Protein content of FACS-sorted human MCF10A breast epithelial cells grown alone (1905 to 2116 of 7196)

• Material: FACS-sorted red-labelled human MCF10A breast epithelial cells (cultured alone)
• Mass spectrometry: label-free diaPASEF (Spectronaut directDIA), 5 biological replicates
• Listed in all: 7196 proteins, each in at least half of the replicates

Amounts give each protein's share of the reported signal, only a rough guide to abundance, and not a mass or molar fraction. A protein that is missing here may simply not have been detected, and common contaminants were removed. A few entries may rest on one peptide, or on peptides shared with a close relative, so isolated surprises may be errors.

Gene name,Protein,Share (ppm)
SPAG9,C-Jun-amino-terminal kinase-interacting protein 4,82
SETD7,Histone-lysine N-methyltransferase SETD7,82
SLFN5,Schlafen family member 5,82
DNAJB11,DnaJ homolog subfamily B member 11,82
ATP6V0D1,V-type proton ATPase subunit d 1,82
POLR2B,DNA-directed RNA polymerase II subunit RPB2,82
PCBD1,Pterin-4-alpha-carbinolamine dehydratase,82
NCBP2,Nuclear cap-binding protein subunit 2,82
BLMH,Bleomycin hydrolase,82
TBCE,Tubulin-specific chaperone E,82
RRM2B,Ribonucleoside-diphosphate reductase subunit M2 B,81
SRPK2,SRSF protein kinase 2,81
ATP6V1B1,"V-type proton ATPase subunit B, kidney isoform",81
AP3M1,AP-3 complex subunit mu-1,81
PTK2,Focal adhesion kinase 1,81
UBA3,NEDD8-activating enzyme E1 catalytic subunit,81
RCL1,RNA 3'-terminal phosphate cyclase-like protein,81
TSNAX,Translin-associated protein X,81
IK,Protein Red,81
GCLC,Glutamate--cysteine ligase catalytic subunit,81
TBC1D12,TBC1 domain family member 12,80
PON2,Serum paraoxonase/arylesterase 2,80
MRPL48,Large ribosomal subunit protein mL48,80
IDI1,Isopentenyl-diphosphate Delta-isomerase 1,80
GTPBP1,GTP-binding protein 1,80
SAR1B,Small COPII coat GTPase SAR1B,80
YTHDF1,YTH domain-containing family protein 1,80
RAB27A,Ras-related protein Rab-27A,80
PIR,Pirin,80
NOL10,Nucleolar protein 10,80
PFDN2,Prefoldin subunit 2,80
FLOT2,Flotillin-2,80
ATP6AP1,V-type proton ATPase subunit S1,80
COMT,Catechol O-methyltransferase,80
EMC6,ER membrane protein complex subunit 6,80
MICOS13,MICOS complex subunit MIC13,80
EMC2,ER membrane protein complex subunit 2,80
PPP1R12A,Protein phosphatase 1 regulatory subunit 12A,80
TARS2,"Threonine--tRNA ligase, mitochondrial",80
ERO1B,ERO1-like protein beta,79
SHC1,SHC-transforming protein 1,79
NAPA,Alpha-soluble NSF attachment protein,79
WASHC5,WASH complex subunit 5,79
CHMP1A,Charged multivesicular body protein 1a,79
CDH3,Cadherin-3,79
ITPR3,"Inositol 1,4,5-trisphosphate-gated calcium channel ITPR3",79
TSG101,Tumor susceptibility gene 101 protein,79
RUFY1,RUN and FYVE domain-containing protein 1,79
GIGYF2,GRB10-interacting GYF protein 2,79
EXOSC3,Exosome complex component RRP40,79
IFITM3,Interferon-induced transmembrane protein 3,79
GRWD1,Glutamate-rich WD repeat-containing protein 1,79
EXOSC4,Exosome complex component RRP41,79
DFFA,DNA fragmentation factor subunit alpha,78
RSU1,Ras suppressor protein 1,78
PDS5B,Sister chromatid cohesion protein PDS5 homolog B,78
IGF2R,Cation-independent mannose-6-phosphate receptor,78
PPIC,Peptidyl-prolyl cis-trans isomerase C,78
NDUFA7,NADH dehydrogenase [ubiquinone] 1 alpha subcomplex subunit 7,78
RTF1,RNA polymerase-associated protein RTF1 homolog,78
WDR55,WD repeat-containing protein 55,78
MAP4K4,Mitogen-activated protein kinase kinase kinase kinase 4,78
EXOC6B,Exocyst complex component 6B,78
PFN2,Profilin-2,78
ABHD14B,Putative protein-lysine deacylase ABHD14B,78
NOC3L,Nucleolar complex protein 3 homolog,78
ARFGAP2,ADP-ribosylation factor GTPase-activating protein 2,78
PTCD3,Small ribosomal subunit protein mS39,78
TXLNA,Alpha-taxilin,77
POLR2E,"DNA-directed RNA polymerases I, II, and III subunit RPABC1",77
HAGH,"Hydroxyacylglutathione hydrolase, mitochondrial",77
ALDH3B1,Aldehyde dehydrogenase family 3 member B1,77
SLC25A6,ADP/ATP translocase 3,77
BANF1,Barrier-to-autointegration factor,77
ACTL6A,Actin-like protein 6A,77
HSPA14,Heat shock 70 kDa protein 14,77
EIF2B1,Translation initiation factor eIF2B subunit alpha,77
TOR1AIP2,Torsin-1A-interacting protein 2,77
EPB41L2,Band 4.1-like protein 2,77
SLC35F6,Solute carrier family 35 member F6,77
SEC62,Translocation protein SEC62,77
NDUFA6,NADH dehydrogenase [ubiquinone] 1 alpha subcomplex subunit 6,77
STAU2,Double-stranded RNA-binding protein Staufen homolog 2,77
GMPR2,GMP reductase 2,77
SERPINA3,Alpha-1-antichymotrypsin,77
C8orf33,UPF0488 protein C8orf33,76
TPM1,Tropomyosin alpha-1 chain,76
PCCA,"Propionyl-CoA carboxylase alpha chain, mitochondrial",76
CSTF1,Cleavage stimulation factor subunit 1,76
PSMG1,Proteasome assembly chaperone 1,76
DNAJB6,DnaJ homolog subfamily B member 6,76
BMS1,Ribosome biogenesis protein BMS1 homolog,76
WDR46,WD repeat-containing protein 46,76
FHIP2A,FHF complex subunit HOOK interacting protein 2A,76
FMNL2,Formin-like protein 2,76
CDC73,Parafibromin,76
PPIH,Peptidyl-prolyl cis-trans isomerase H,76
DNAJA3,"DnaJ homolog subfamily A member 3, mitochondrial",76
UBXN1,UBX domain-containing protein 1,76
STUB1,E3 ubiquitin-protein ligase CHIP,75
ETFDH,"Electron transfer flavoprotein-ubiquinone oxidoreductase, mitochondrial",75
NFXL1,NF-X1-type zinc finger protein NFXL1,75
PAPOLA,Poly(A) polymerase alpha,75
NEDD1,Protein NEDD1,75
CPSF2,Cleavage and polyadenylation specificity factor subunit 2,75
OAS3,2'-5'-oligoadenylate synthase 3,75
LEMD2,LEM domain-containing protein 2,75
ACBD3,Golgi resident protein GCP60,75
DRAP1,Dr1-associated corepressor,75
TBC1D17,TBC1 domain family member 17,75
DECR2,"Peroxisomal 2,4-dienoyl-CoA reductase [(3E)-enoyl-CoA-producing]",75
HNRNPUL1,Heterogeneous nuclear ribonucleoprotein U-like protein 1,75
SDC1,Syndecan-1,75
NBN,Nibrin,75
PIH1D1,PIH1 domain-containing protein 1,75
BET1,BET1 homolog,75
GGH,Gamma-glutamyl hydrolase,75
RMDN3,Regulator of microtubule dynamics protein 3,75
HMGN5,High mobility group nucleosome-binding domain-containing protein 5,75
SLC25A10,Mitochondrial dicarboxylate carrier,75
TIMP1,Metalloproteinase inhibitor 1,75
MPHOSPH6,M-phase phosphoprotein 6,75
KIAA1217,Sickle tail protein homolog,75
VAV2,Guanine nucleotide exchange factor VAV2,75
AGPS,"Alkyldihydroxyacetonephosphate synthase, peroxisomal",75
HNRNPH2,Heterogeneous nuclear ribonucleoprotein H2,74
SEC16A,Protein transport protein Sec16A,74
NFS1,Cysteine desulfurase,74
ARL1,ADP-ribosylation factor-like protein 1,74
DLG1,Disks large homolog 1,74
GADD45GIP1,Large ribosomal subunit protein mL64,74
NOP14,Nucleolar protein 14,74
AKR7A2,Aflatoxin B1 aldehyde reductase member 2,74
ADPGK,ADP-dependent glucokinase,74
ERAL1,"GTPase Era, mitochondrial",74
AKR1C3,Aldo-keto reductase family 1 member C3,74
AHCTF1,Protein ELYS,74
ZNF670,Zinc finger protein 670,74
VRK1,Serine/threonine-protein kinase VRK1,74
NDUFB11,"NADH dehydrogenase [ubiquinone] 1 beta subcomplex subunit 11, mitochondrial",74
USP24,Ubiquitin carboxyl-terminal hydrolase 24,74
PPP2R5D,Serine/threonine-protein phosphatase 2A 56 kDa regulatory subunit delta isoform,74
ABCB7,"Iron-sulfur clusters transporter ABCB7, mitochondrial",74
CUL2,Cullin-2,74
PSMB8,Proteasome subunit beta type-8,74
QKI,KH domain-containing RNA-binding protein QKI,74
DERL1,Derlin-1,74
RAP1GDS1,Rap1 GTPase-GDP dissociation stimulator 1,74
TAP1,Antigen peptide transporter 1,74
TUT7,Terminal uridylyltransferase 7,74
LIMS1,LIM and senescent cell antigen-like-containing domain protein 1,74
PLS1,Plastin-1,74
IWS1,Protein IWS1 homolog,74
TACO1,Translational activator of cytochrome c oxidase 1,73
TEX10,Testis-expressed protein 10,73
MRPL34,Large ribosomal subunit protein bL34m,73
MTA1,Metastasis-associated protein MTA1,73
CHRAC1,Chromatin accessibility complex protein 1,73
APIP,Methylthioribulose-1-phosphate dehydratase,73
HERC4,Probable E3 ubiquitin-protein ligase HERC4,73
THOC3,THO complex subunit 3,73
PRPS2,Ribose-phosphate pyrophosphokinase 2,73
SLC20A1,Sodium-dependent phosphate transporter 1,73
MKI67,Proliferation marker protein Ki-67,73
DPP9,Dipeptidyl peptidase 9,73
DUSP23,Dual specificity protein phosphatase 23,73
YARS2,"Tyrosine--tRNA ligase, mitochondrial",73
ARMC1,Armadillo repeat-containing protein 1,73
NRDC,Nardilysin,73
ARHGEF7,Rho guanine nucleotide exchange factor 7,73
TRMT1,tRNA (guanine(26)-N(2))-dimethyltransferase,73
ANXA6,Annexin A6,72
SARS2,"Serine--tRNA ligase, mitochondrial",72
MRPL15,Large ribosomal subunit protein uL15m,72
EXOSC9,Exosome complex component RRP45,72
SNTB2,Beta-2-syntrophin,72
SNX27,Sorting nexin-27,72
GTPBP6,Putative GTP-binding protein 6,72
LARP7,La-related protein 7,72
MRPL4,Large ribosomal subunit protein uL4m,72
RNPS1,RNA-binding protein with serine-rich domain 1,72
GYS1,"Glycogen [starch] synthase, muscle",72
NFKB1,Nuclear factor NF-kappa-B p105 subunit,72
PTPN1,Tyrosine-protein phosphatase non-receptor type 1,72
KCTD12,BTB/POZ domain-containing protein KCTD12,72
NUP88,Nuclear pore complex protein Nup88,72
NDC1,Nucleoporin NDC1,72
NIT1,Deaminated glutathione amidase,72
POLR3A,DNA-directed RNA polymerase III subunit RPC1,72
ASAH1,Acid ceramidase,72
CD59,CD59 glycoprotein,72
PLA2G4A,Cytosolic phospholipase A2,72
PAK1IP1,p21-activated protein kinase-interacting protein 1,72
DUT,"Deoxyuridine 5'-triphosphate nucleotidohydrolase, mitochondrial",72
SNX12,Sorting nexin-12,72
IAH1,Isoamyl acetate-hydrolyzing esterase 1 homolog,72
CPSF1,Cleavage and polyadenylation specificity factor subunit 1,72
KPNA1,Importin subunit alpha-5,71
ACO1,Cytoplasmic aconitate hydratase,71
RBM28,RNA-binding protein 28,71
SUPV3L1,"ATP-dependent RNA helicase SUPV3L1, mitochondrial",71
SH3GLB1,Endophilin-B1,71
CYB5B,Cytochrome b5 type B,71
BCS1L,Mitochondrial chaperone BCS1,71
PTPRA,Receptor-type tyrosine-protein phosphatase alpha,71
IDH3G,"Isocitrate dehydrogenase [NAD] subunit gamma, mitochondrial",71
THOC2,THO complex subunit 2,71
MDN1,Midasin,71
SYNGR2,Synaptogyrin-2,71
MYG1,MYG1 exonuclease,71
LEMD3,Inner nuclear membrane protein Man1,71
RRP1,Ribosomal RNA processing protein 1 homolog A,71